# Large ribosomal subunit protein uL24c (RPL24) in Arabidopsis thaliana [P92959]

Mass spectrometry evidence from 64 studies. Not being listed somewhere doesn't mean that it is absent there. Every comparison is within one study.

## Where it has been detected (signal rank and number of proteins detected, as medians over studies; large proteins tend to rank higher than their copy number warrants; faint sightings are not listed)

- whole plant [rank 490 of 4600 (5 studies, 170 to 1100)]
- leaf [rank 430 of 2300 (16 studies, middle half 280 to 580)]
- rosette [rank 610 of 3100 (4 studies, 460 to 1700)]
- seedling [rank 790 of 3900 (20 studies, middle half 370 to 1000)]
- shoot [rank 900 of 4100 (4 studies, 320 to 2000)]
- seedling (Arabidopsis thaliana with Actinacidiphila bryophytorum) [rank 750 of 2400 (1 study)]
- seedling (Arabidopsis thaliana with Actinacidiphila cocklensis) [rank 820 of 2400 (1 study)]
- mature pollen [rank 1600 of 3700 (1 study)]
- seed [rank 3100 of 7800 (1 study)]
- cell suspension culture [rank 3300 of 4800 (1 study)]

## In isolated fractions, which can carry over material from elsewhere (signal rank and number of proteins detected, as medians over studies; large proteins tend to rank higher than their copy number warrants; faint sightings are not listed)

- seed, monosomes [rank 220 of 6300 (1 study)]
- leaf, soluble fraction [rank 180 of 2000 (2 studies, 160 to 200)]
- shoot, thylakoids [rank 280 of 2600 (1 study)]
- leaf, membranes [rank 330 of 2600 (1 study)]
- chloroplasts [rank 470 of 3700 (1 study)]
- leaf nuclei, nuclear extract [rank 350 of 1600 (1 study)]
- leaf, cell wall [rank 440 of 2300 (1 study)]
- leaf, thylakoid membranes [rank 320 of 1100 (3 studies, 280 to 360)]
- leaf, chloroplasts [rank 400 of 1400 (1 study)]
- seed, polysomes [rank 1100 of 5300 (1 study)]

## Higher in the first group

- deg158 triple mutant vs wild type, normal light [leaves of 5-week-old Arabidopsis thaliana Col-0 plants]: 1.6x (n=4)
- 8 h high light vs normal light [leaves of 5-week-old Arabidopsis thaliana Col-0 plants]: 1.7x (n=4)
- 48 h vs 26 h after imbibition [seeds of Arabidopsis thaliana Col-0]: 5.5x (n=3)
- 72 h vs 48 h after imbibition [seeds of Arabidopsis thaliana Col-0]: 6.5x (n=3)
- clpc1 mutant vs wild type [seedlings of Arabidopsis thaliana Col-0]: 1.7x (n=3)
- 24 h white light vs 0 h (etiolated) [whole seedlings of Arabidopsis thaliana Col-0 grown 3 days in the dark]: 1.9x (n=3)
- 48 h white light vs 0 h (etiolated) [whole seedlings of Arabidopsis thaliana Col-0 grown 3 days in the dark]: 2.4x (n=3)
- 72 h white light vs 0 h (etiolated) [whole seedlings of Arabidopsis thaliana Col-0 grown 3 days in the dark]: 2.5x (n=3)
- 96 h white light vs 0 h (etiolated) [whole seedlings of Arabidopsis thaliana Col-0 grown 3 days in the dark]: 2.3x (n=3)
- chs5 mutant vs Col-0 wild type, both mock-inoculated [axenic Arabidopsis thaliana seedlings grown in vitro for 24 days]: 1.9x (n=3)
- light-grown vs dark-grown [Arabidopsis thaliana cell suspension cultures]: 1.7x (n=4)

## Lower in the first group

- combined high light and chilling stress (72 h) vs control conditions, in Col-0 [rosette leaves of Arabidopsis thaliana Col-0 plants]: 1.8x (n=3)
- iron deficiency vs control [rosette leaves of hydroponically grown Arabidopsis thaliana Col-0 plants]: 1.5x (n=4)
- simultaneous copper and iron deficiency vs control [rosette leaves of hydroponically grown Arabidopsis thaliana Col-0 plants]: 1.8x (n=4)
- Cvi-0 vs Col-0, imbibed seeds, monosomal fraction [seeds of Arabidopsis thaliana accession Cvi-0 vs seeds of Arabidopsis thaliana accession Col-0]: 5.2x (n=3)
- Cvi-0 vs Col-0, imbibed seeds, polysomal fraction [seeds of Arabidopsis thaliana accession Cvi-0 vs seeds of Arabidopsis thaliana accession Col-0]: 3x (n=3)
- heterozygous uS10c deletion vs wild type [3-day-old Arabidopsis thaliana seedlings]: 1.5x (n=3)
- bpg2 mutant with heterozygous uS10c deletion vs wild type [3-day-old Arabidopsis thaliana seedlings]: 2.6x (n=3)
- 150 mM NaCl for 2 days vs untreated, in Col-0 [seedlings of Arabidopsis thaliana Col-0]: 7x (n=3)
- 150 mM NaCl for 2 days vs untreated, in bes1-D [seedlings of Arabidopsis thaliana bes1-D mutant]: 5.6x (n=3)
- rof1 rof2 double mutant vs wild type, both at 22 °C [rof1 rof2 double mutant Arabidopsis thaliana seedlings vs wild-type Arabidopsis thaliana seedlings]: 1.6x (n=3)
- lincomycin vs untreated, in gun1-102 mutant [6-day-old Arabidopsis thaliana gun1-102 mutant seedlings]: 15x (n=3)
- var1-1 mutant vs wild type, under cold stress at 12 °C [whole Arabidopsis thaliana plants]: 2x (n=3)
- nitrogen starvation vs control with nitrogen [Arabidopsis thaliana Col-0 plants]: 2.3x (n=4)
- nitrogen starvation vs control with nitrogen, in atg5 knockout [Arabidopsis thaliana plants]: 3.8x (n=4)
- nitrogen starvation vs control with nitrogen, in atg7 knockout [Arabidopsis thaliana plants]: 5.5x (n=4)
- nitrogen starvation vs control with nitrogen, in atg8 nine-gene mutant [Arabidopsis thaliana plants]: 3.3x (n=4)

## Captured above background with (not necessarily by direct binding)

- RPL18 pull-down vs Col-0 control [immunoprecipitates from total extracts of Arabidopsis thaliana seedlings]: quantified only in RPL18 IP (n=2)
- RGA-TurboID pull-down vs GFP-TurboID control [streptavidin pull-downs from Arabidopsis thaliana seedlings expressing RGA-TurboID vs streptavidin pull-downs from Arabidopsis thaliana seedlings expressing GFP-TurboID]: 2.3x (n=3)